**RPS26 Small ribosomal subunit protein eS26, Macaca fascicularis**

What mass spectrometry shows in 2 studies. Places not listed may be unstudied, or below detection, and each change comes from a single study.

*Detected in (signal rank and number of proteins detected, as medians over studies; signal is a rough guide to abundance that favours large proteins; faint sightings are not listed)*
* liver [rank 870 of 4300 (1 study)]
* spinal cord [rank 2100 of 5200 (1 study)]
* cerebral cortex [rank 3000 of 5300 (1 study)]